Title: Protein content of the retina in Abca4/Rdh8 double-knockout mice (1 to 326 of 2287)

Retinas were taken from mice lacking both Abca4, a photoreceptor transporter that moves retinal conjugates out of the disc lumen, and Rdh8, a photoreceptor enzyme that reduces all-trans-retinal to all-trans-retinol. Without these two steps, all-trans-retinal released by bleached rhodopsin builds up, so these mice are a light-sensitive model of photoreceptor degeneration. The whole retina was lysed and its proteins were identified by label-free LC-MS/MS.

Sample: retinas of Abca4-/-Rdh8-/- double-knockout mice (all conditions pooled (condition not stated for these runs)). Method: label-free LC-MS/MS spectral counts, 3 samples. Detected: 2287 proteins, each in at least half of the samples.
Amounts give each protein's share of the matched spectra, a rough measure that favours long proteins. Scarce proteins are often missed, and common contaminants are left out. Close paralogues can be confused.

Eno1 (Alpha-enolase): 0.8%; Sptan1 (Spectrin alpha chain, non-erythrocytic 1): 0.78%; Dync1h1 (Cytoplasmic dynein 1 heavy chain 1): 0.75%; Gapdh (Glyceraldehyde-3-phosphate dehydrogenase): 0.74%; Sptbn1 (Spectrin beta chain, non-erythrocytic 1): 0.64%; Pkm (Pyruvate kinase PKM): 0.63%; Cltc (Clathrin heavy chain 1): 0.57%; Ckb (Creatine kinase B-type): 0.55%; Sag (S-arrestin): 0.54%; Map1b (Microtubule-associated protein 1B): 0.45%; Atp1a3 (Sodium/potassium-transporting ATPase subunit alpha-3): 0.44%; Atp5f1b (ATP synthase F(1) complex catalytic subunit beta, mitochondrial): 0.43%; Hsp90aa1 (Heat shock protein HSP 90-alpha): 0.38%; Gnat1 (Guanine nucleotide-binding protein G(t) subunit alpha-1): 0.34%; Rbp3 (Retinol-binding protein 3): 0.33%; Dpysl2 (Dihydropyrimidinase-related protein 2): 0.33%; Pgk1 (Phosphoglycerate kinase 1): 0.31%; Epb41l2 (Band 4.1-like protein 2): 0.3%; Ldha (L-lactate dehydrogenase A chain): 0.3%; Uba1 (Ubiquitin-like modifier-activating enzyme 1): 0.29%; Crocc (Rootletin): 0.28%; Glul (Glutamine synthetase): 0.28%; Vim (Vimentin): 0.27%; Hspa8 (Heat shock cognate 71 kDa protein): 0.27%; Pde6b (Rod cGMP-specific 3',5'-cyclic phosphodiesterase subunit beta): 0.26%; Aldoa (Fructose-bisphosphate aldolase A): 0.26%; Atp5f1a (ATP synthase F(1) complex subunit alpha, mitochondrial): 0.25%; Tkt (Transketolase): 0.25%.
Ank2 (Ankyrin-2): 0.24%; Myh10 (Myosin-10): 0.24%; Pdc (Phosducin): 0.24%; Fasn (Fatty acid synthase): 0.24%; Actn4 (Alpha-actinin-4): 0.23%; Dnm1 (Dynamin-1): 0.23%; Atp6v1a (V-type proton ATPase catalytic subunit A): 0.23%; Lmnb1 (Lamin-B1): 0.23%; Nsf (Vesicle-fusing ATPase): 0.22%; Acly (ATP-citrate synthase): 0.22%; Hk2 (Hexokinase-2): 0.22%; Aco2 (Aconitate hydratase, mitochondrial): 0.22%; Snrnp200 (U5 small nuclear ribonucleoprotein 200 kDa helicase): 0.22%; Ncam1 (Neural cell adhesion molecule 1): 0.21%; Top2b (DNA topoisomerase 2-beta): 0.21%; Atp2b1 (Plasma membrane calcium-transporting ATPase 1): 0.2%; Cadps (Calcium-dependent secretion activator 1): 0.2%; Rho (Rhodopsin): 0.2%; Synj1 (Synaptojanin-1): 0.19%; Ogdh (2-oxoglutarate dehydrogenase complex component E1): 0.19%; Map2 (Microtubule-associated protein 2): 0.19%; Hspa5 (Endoplasmic reticulum chaperone BiP): 0.19%; Eef2 (Elongation factor 2): 0.19%; Hk1 (Hexokinase-1): 0.19%; Hnrnpm (Heterogeneous nuclear ribonucleoprotein M): 0.19%; Npepps (Puromycin-sensitive aminopeptidase): 0.18%; Dctn1 (Dynactin subunit 1): 0.18%; Slc12a5 (Solute carrier family 12 member 5): 0.18%.
Hspa4 (Heat shock 70 kDa protein 4): 0.18%; Tpi1 (Triosephosphate isomerase): 0.18%; Rtn4 (Reticulon-4): 0.18%; Atp6v1b2 (V-type proton ATPase subunit B, brain isoform): 0.18%; Tf (Serotransferrin): 0.18%; Hspa4l (Heat shock 70 kDa protein 4L): 0.17%; Map4 (Microtubule-associated protein 4): 0.17%; Gpi (Glucose-6-phosphate isomerase): 0.17%; Pde6a (Rod cGMP-specific 3',5'-cyclic phosphodiesterase subunit alpha): 0.17%; Pfkl (ATP-dependent 6-phosphofructokinase, liver type): 0.17%; Hspd1 (60 kDa heat shock protein, mitochondrial): 0.17%; Slc25a12 (Electrogenic aspartate/glutamate antiporter SLC25A12, mitochondrial): 0.17%; Ywhaz (14-3-3 protein zeta/delta): 0.17%; Got2 (Aspartate aminotransferase, mitochondrial): 0.17%; Rlbp1 (Retinaldehyde-binding protein 1): 0.17%; Dpysl4 (Dihydropyrimidinase-related protein 4): 0.17%; Ganab (Neutral alpha-glucosidase AB): 0.17%; Immt (MICOS complex subunit Mic60): 0.17%; Map6 (Microtubule-associated protein 6): 0.16%; Ddx1 (ATP-dependent RNA helicase DDX1): 0.16%; Gdi1 (Rab GDP dissociation inhibitor alpha): 0.16%; Tln2 (Talin-2): 0.16%; Hspa9 (Stress-70 protein, mitochondrial): 0.16%; Cct2 (T-complex protein 1 subunit beta): 0.16%; Vdac1 (Non-selective voltage-gated ion channel VDAC1): 0.16%; Hsp90b1 (Endoplasmin): 0.16%; Cand1 (Cullin-associated NEDD8-dissociated protein 1): 0.16%; Hnrnpu (Heterogeneous nuclear ribonucleoprotein U): 0.16%.
Aldoc (Fructose-bisphosphate aldolase C): 0.16%; Cct5 (T-complex protein 1 subunit epsilon): 0.15%; Dhx9 (ATP-dependent RNA helicase A): 0.15%; Ndufs1 (NADH-ubiquinone oxidoreductase 75 kDa subunit, mitochondrial): 0.15%; Got1 (Aspartate aminotransferase, cytoplasmic): 0.15%; Gucy2e (Retinal guanylyl cyclase 1): 0.15%; Ap1b1 (AP-1 complex subunit beta-1): 0.15%; Ppia (Peptidyl-prolyl cis-trans isomerase A): 0.15%; Macf1 (Microtubule-actin cross-linking factor 1, isoforms 1/2/3/4): 0.15%; Eno2 (Gamma-enolase): 0.15%; Myo6 (Unconventional myosin-VI): 0.15%; Gls (Glutaminase kidney isoform, mitochondrial): 0.14%; Chd4 (Chromodomain-helicase-DNA-binding protein 4): 0.14%; Dpysl3 (Dihydropyrimidinase-related protein 3): 0.14%; Hspa1b (Heat shock 70 kDa protein 1B): 0.14%; Pygb (Glycogen phosphorylase, brain form): 0.14%; Acsl6 (Long-chain-fatty-acid--CoA ligase 6): 0.14%; Atp1a1 (Sodium/potassium-transporting ATPase subunit alpha-1): 0.14%; Myo5a (Unconventional myosin-Va): 0.14%; Aldh1a1 (Aldehyde dehydrogenase 1A1): 0.14%; Cct8 (T-complex protein 1 subunit theta): 0.14%; Hmgb1 (High mobility group protein B1): 0.14%; Hbb-bs (Beta-globin): 0.14%; Matr3 (Matrin-3): 0.14%; Ca2 (Carbonic anhydrase 2): 0.14%; Ncl (Nucleolin): 0.14%; Aars1 (Alanine--tRNA ligase, cytoplasmic): 0.14%; Wdr1 (WD repeat-containing protein 1): 0.14%.
Mdh2 (Malate dehydrogenase, mitochondrial): 0.14%; Mpp2 (MAGUK p55 subfamily member 2): 0.14%; Rcvrn (Recoverin): 0.14%; Syn1 (Synapsin-1): 0.14%; Psip1 (PC4 and SFRS1-interacting protein): 0.14%; Atp2a2 (Sarcoplasmic/endoplasmic reticulum calcium ATPase 2): 0.14%; Fkbp4 (Peptidyl-prolyl cis-trans isomerase FKBP4): 0.13%; Cngb1 (Cyclic nucleotide-gated channel beta-1): 0.13%; Cct3 (T-complex protein 1 subunit gamma): 0.13%; Cp (Ceruloplasmin): 0.13%; Ap2a1 (AP-2 complex subunit alpha-1): 0.13%; Dmxl2 (DmX-like protein 2): 0.13%; Ahcy (Adenosylhomocysteinase): 0.13%; Stip1 (Stress-induced-phosphoprotein 1): 0.13%; Hnrnpul2 (Heterogeneous nuclear ribonucleoprotein U-like protein 2): 0.13%; Epb41 (Protein 4.1): 0.13%; Ddx39b (Spliceosome RNA helicase Ddx39b): 0.13%; Pfkp (ATP-dependent 6-phosphofructokinase, platelet type): 0.13%; Tcp1 (T-complex protein 1 subunit alpha): 0.13%; Epb41l3 (Band 4.1-like protein 3): 0.13%; Uqcrc1 (Cytochrome b-c1 complex subunit 1, mitochondrial): 0.13%; Eprs1 (Bifunctional glutamate/proline--tRNA ligase): 0.12%; Hsp90ab1 (Heat shock protein HSP 90-beta): 0.12%; Abat (4-aminobutyrate aminotransferase, mitochondrial): 0.12%; P4hb (Protein disulfide-isomerase): 0.12%; Sdha (Succinate dehydrogenase [ubiquinone] flavoprotein subunit, mitochondrial): 0.12%; Lrpprc (Leucine-rich PPR motif-containing protein, mitochondrial): 0.12%; Idh1 (Isocitrate dehydrogenase [NADP] cytoplasmic): 0.12%.
Trim28 (Transcription intermediary factor 1-beta): 0.12%; Impg1 (Interphotoreceptor matrix proteoglycan 1): 0.12%; Hnrnph1 (Heterogeneous nuclear ribonucleoprotein H): 0.12%; Kif5b (Kinesin-1 heavy chain): 0.12%; Mdh1 (Malate dehydrogenase, cytoplasmic): 0.12%; Ppa1 (Inorganic pyrophosphatase): 0.12%; Gnao1 (Guanine nucleotide-binding protein G(o) subunit alpha): 0.12%; Ilf3 (Interleukin enhancer-binding factor 3): 0.12%; Aak1 (AP2-associated protein kinase 1): 0.12%; Calr (Calreticulin): 0.12%; Pebp1 (Phosphatidylethanolamine-binding protein 1): 0.12%; Canx (Calnexin): 0.12%; Slmap (Sarcolemmal membrane-associated protein): 0.11%; Ddb1 (DNA damage-binding protein 1): 0.11%; Grk1 (Rhodopsin kinase GRK1): 0.11%; Smarcc2 (SWI/SNF complex subunit SMARCC2): 0.11%; Atp6v1h (V-type proton ATPase subunit H): 0.11%; Tufm (Elongation factor Tu, mitochondrial): 0.11%; Uqcrc2 (Cytochrome b-c1 complex subunit 2, mitochondrial): 0.11%; Gfap (Glial fibrillary acidic protein): 0.11%; Psmd2 (26S proteasome non-ATPase regulatory subunit 2): 0.11%; Usp5 (Ubiquitin carboxyl-terminal hydrolase 5): 0.11%; Myh9 (Myosin-9): 0.11%; Napa (Alpha-soluble NSF attachment protein): 0.11%; Atp6v0a1 (V-type proton ATPase 116 kDa subunit a 1): 0.11%; Lmnb2 (Lamin-B2): 0.11%; Pfas (Phosphoribosylformylglycinamidine synthase): 0.11%; Map1a (Microtubule-associated protein 1A): 0.11%.
Pfkm (ATP-dependent 6-phosphofructokinase, muscle type): 0.11%; Pdia3 (Protein disulfide-isomerase A3): 0.11%; Yars1 (Tyrosine--tRNA ligase, cytoplasmic): 0.11%; Crmp1 (Dihydropyrimidinase-related protein 1): 0.11%; Fam169a (Soluble lamin-associated protein of 75 kDa): 0.11%; Me1 (NADP-dependent malic enzyme): 0.11%; Tnr (Tenascin-R): 0.11%; Uba2 (SUMO-activating enzyme subunit 2): 0.11%; Ddah1 (N(G),N(G)-dimethylarginine dimethylaminohydrolase 1): 0.11%; Ap2a2 (AP-2 complex subunit alpha-2): 0.11%; Anp32e (Acidic leucine-rich nuclear phosphoprotein 32 family member E): 0.11%; Dnm3 (Dynamin-3): 0.11%; Hnrnpd (Heterogeneous nuclear ribonucleoprotein D0): 0.1%; Opa1 (Dynamin-like GTPase OPA1, mitochondrial): 0.1%; Numa1 (Nuclear mitotic apparatus protein 1): 0.1%; Nono (Non-POU domain-containing octamer-binding protein): 0.1%; Gdi2 (Rab GDP dissociation inhibitor beta): 0.1%; Anxa6 (Annexin A6): 0.1%; Scrn1 (Secernin-1): 0.1%; Upf1 (Regulator of nonsense transcripts 1): 0.1%; Impdh1 (Inosine-5'-monophosphate dehydrogenase 1): 0.1%; Ctnna1 (Catenin alpha-1): 0.1%; Basp1 (Brain acid soluble protein 1): 0.1%; Ppp2r1a (Serine/threonine-protein phosphatase 2A 65 kDa regulatory subunit A alpha isoform): 0.1%; Lmna (Prelamin-A/C): 0.1%; Cse1l (Exportin-2): 0.1%; Cct7 (T-complex protein 1 subunit eta): 0.1%; Ap3b2 (AP-3 complex subunit beta-2): 0.1%.
Pitpnm1 (Membrane-associated phosphatidylinositol transfer protein 1): 0.1%; Uso1 (General vesicular transport factor p115): 0.1%; Pygm (Glycogen phosphorylase, muscle form): 0.1%; Xpo1 (Exportin-1): 0.1%; Iars2 (Isoleucine--tRNA ligase, mitochondrial): 0.1%; Copa (Coatomer subunit alpha): 0.1%; Khsrp (Far upstream element-binding protein 2): 0.1%; Hspa12a (Heat shock 70 kDa protein 12A): 0.1%; Glud1 (Glutamate dehydrogenase 1, mitochondrial): 0.1%; Rnh1 (Ribonuclease inhibitor): 0.098%; Kpnb1 (Importin subunit beta-1): 0.098%; Ktn1 (Kinectin): 0.098%; Dld (Dihydrolipoyl dehydrogenase, mitochondrial): 0.098%; Hba-a1 (Alpha globin 1): 0.097%; Gtf2i (General transcription factor II-I): 0.097%; Acin1 (Apoptotic chromatin condensation inducer in the nucleus): 0.097%; Ctnnb1 (Catenin beta-1): 0.097%; Gnb3 (Guanine nucleotide-binding protein G(I)/G(S)/G(T) subunit beta-3): 0.097%; Dpysl5 (Dihydropyrimidinase-related protein 5): 0.097%; Sptbn2 (Spectrin beta chain): 0.097%; Prdx6 (Peroxiredoxin-6): 0.095%; Huwe1 (E3 ubiquitin-protein ligase HUWE1): 0.095%; Ndufv1 (NADH dehydrogenase [ubiquinone] flavoprotein 1, mitochondrial): 0.095%; Add1 (Alpha-adducin): 0.095%; Slc24a1 (Sodium/potassium/calcium exchanger 1): 0.094%; Snap91 (Clathrin coat assembly protein AP180): 0.094%; Cct4 (T-complex protein 1 subunit delta): 0.094%; Hdgf (Hepatoma-derived growth factor): 0.094%.
C2cd2l (Phospholipid transfer protein C2CD2L): 0.094%; Ywhaq (14-3-3 protein theta): 0.092%; Lta4h (Leukotriene A-4 hydrolase): 0.092%; Bsg (Basigin): 0.092%; Dars1 (Aspartate--tRNA ligase, cytoplasmic): 0.092%; Vps35 (Vacuolar protein sorting-associated protein 35): 0.092%; Ruvbl2 (RuvB-like 2): 0.092%; Cfl1 (Cofilin-1): 0.092%; Dlat (Dihydrolipoyllysine-residue acetyltransferase component of pyruvate dehydrogenase complex, mitochondrial): 0.09%; Tomm70 (Mitochondrial import receptor subunit TOM70): 0.09%; Ddx3x (ATP-dependent RNA helicase DDX3X): 0.09%; Idh3b (Isocitrate dehydrogenase): 0.09%; Sucla2 (Succinate--CoA ligase [ADP-forming] subunit beta, mitochondrial): 0.09%; Eef1g (Elongation factor 1-gamma): 0.09%; Slc3a2 (Amino acid transporter heavy chain SLC3A2): 0.089%; Msn (Moesin): 0.089%; Ccar2 (Cell cycle and apoptosis regulator protein 2): 0.089%; Sars1 (Serine--tRNA ligase, cytoplasmic): 0.089%; Copb1 (Coatomer subunit beta): 0.089%; Tars1 (Threonine--tRNA ligase 1, cytoplasmic): 0.089%; Cap1 (Adenylyl cyclase-associated protein 1): 0.089%; Sod1 (Superoxide dismutase [Cu-Zn]): 0.089%; Cndp2 (Cytosolic non-specific dipeptidase): 0.089%; Madd (MAP kinase-activating death domain protein): 0.089%; Vat1l (Synaptic vesicle membrane protein VAT-1 homolog-like): 0.089%; Sf3a1 (Splicing factor 3A subunit 1): 0.089%; Usp7 (Ubiquitin carboxyl-terminal hydrolase 7): 0.089%; Rars1 (Arginine--tRNA ligase, cytoplasmic): 0.089%.
Fscn1 (Fascin): 0.087%; Bin1 (Myc box-dependent-interacting protein 1): 0.087%; Atp5pd (ATP synthase peripheral stalk subunit d, mitochondrial): 0.087%; Ddx5 (Probable ATP-dependent RNA helicase DDX5): 0.087%; Nars1 (Asparagine--tRNA ligase, cytoplasmic): 0.087%; Prdx1 (Peroxiredoxin-1): 0.087%; Slc25a4 (ADP/ATP translocase 1): 0.087%; Ppp1r7 (Protein phosphatase 1 regulatory subunit 7): 0.087%; Glod4 (Glyoxalase domain-containing protein 4): 0.087%; Ina (Alpha-internexin): 0.086%; Pdxk (Pyridoxal kinase): 0.086%; Tpr (Nucleoprotein TPR): 0.086%; Ptbp2 (Polypyrimidine tract-binding protein 2): 0.086%; Arl3 (ADP-ribosylation factor-like protein 3): 0.086%; Macroh2a2 (Core histone macro-H2A.2): 0.084%; Rtcb (RNA-splicing ligase RtcB homolog): 0.084%; Hnrnpll (Heterogeneous nuclear ribonucleoprotein L-like): 0.084%; Prdx2 (Peroxiredoxin-2): 0.084%; Psmc2 (26S proteasome regulatory subunit 7): 0.084%; Bpnt1 (3'(2'),5'-bisphosphate nucleotidase 1): 0.084%; Ckmt1 (Creatine kinase U-type, mitochondrial): 0.084%; Glo1 (Lactoylglutathione lyase): 0.084%; Dnm1l (Dynamin-1-like protein): 0.084%; Nomo1 (BOS complex subunit NOMO1): 0.083%; Psmc3 (26S proteasome regulatory subunit 6A): 0.083%; Park7 (Parkinson disease protein 7 homolog): 0.083%; Scgn (Secretagogin): 0.083%; Cul3 (Cullin-3): 0.082%.
Psmd1 (26S proteasome non-ATPase regulatory subunit 1): 0.082%; Ogdhl (2-oxoglutarate dehydrogenase-like, mitochondrial): 0.082%; Pabpc1 (Polyadenylate-binding protein 1): 0.082%; Ndufs2 (NADH dehydrogenase [ubiquinone] iron-sulfur protein 2, mitochondrial): 0.082%; Nfasc (Neurofascin): 0.082%; Ap3d1 (AP-3 complex subunit delta-1): 0.082%; Oat (Ornithine aminotransferase, mitochondrial): 0.081%; Glg1 (Golgi apparatus protein 1): 0.081%; Pak2 (Serine/threonine-protein kinase PAK 2): 0.081%; Pacsin1 (Protein kinase C and casein kinase substrate in neurons protein 1): 0.081%; Oxr1 (Oxidation resistance protein 1): 0.081%; Cops4 (COP9 signalosome complex subunit 4): 0.081%; Rpn1 (Dolichyl-diphosphooligosaccharide--protein glycosyltransferase subunit 1): 0.081%; Myh14 (Myosin-14): 0.079%; Ipo5 (Importin-5): 0.079%; Vdac2 (Non-selective voltage-gated ion channel VDAC2): 0.079%; Amph (Amphiphysin): 0.079%; Gbe1 (1,4-alpha-glucan-branching enzyme): 0.079%; Vars1 (Valine--tRNA ligase): 0.079%; Idh3a (Isocitrate dehydrogenase [NAD] subunit alpha, mitochondrial): 0.079%; Anp32a (Acidic leucine-rich nuclear phosphoprotein 32 family member A): 0.079%; Gnb5 (Guanine nucleotide-binding protein subunit beta-5): 0.079%; Eef1a1 (Elongation factor 1-alpha 1): 0.079%; Pgm1 (Phosphoglucomutase-1): 0.079%; Pdhb (Pyruvate dehydrogenase E1 component subunit beta, mitochondrial): 0.079%; Macroh2a1 (Core histone macro-H2A.1): 0.079%; Prpf19 (Pre-mRNA-processing factor 19): 0.079%; Sf3b2 (Splicing factor 3B subunit 2): 0.078%.
Selenbp1 (Methanethiol oxidase): 0.078%; Clasp2 (CLIP-associating protein 2): 0.078%; Dpp3 (Dipeptidyl peptidase 3): 0.078%; Calb2 (Calretinin): 0.078%; Cct6a (T-complex protein 1 subunit zeta): 0.078%; Slc32a1 (Vesicular inhibitory amino acid transporter): 0.078%; Pdia4 (Protein disulfide-isomerase A4): 0.078%; G6pdx (Glucose-6-phosphate 1-dehydrogenase X): 0.078%; Prep (Prolyl endopeptidase): 0.078%; Sv2b (Synaptic vesicle glycoprotein 2B): 0.076%; Cbr1 (Carbonyl reductase [NADPH] 1): 0.076%; Guk1 (Guanylate kinase): 0.076%; Add3 (Gamma-adducin): 0.076%; Rps27a (Ubiquitin-ribosomal protein eS31 fusion protein): 0.076%; Myef2 (Myelin expression factor 2): 0.076%; Anxa5 (Annexin A5): 0.076%; Cs (Citrate synthase, mitochondrial): 0.076%; Farsa (Phenylalanine--tRNA ligase alpha subunit): 0.076%.

Rod phototransduction proteins such as S-arrestin, rod transducin alpha, phosducin, the rod phosphodiesterase beta subunit and rhodopsin sit among glycolytic enzymes like enolase, GAPDH and pyruvate kinase, which fits the highly glycolytic photoreceptor layer. Retinol-binding protein 3, the interphotoreceptor retinoid carrier, and the ciliary rootlet protein rootletin are also near the top. The ranking is based on spectral counts, which favour very long proteins such as spectrins and the dynein heavy chain.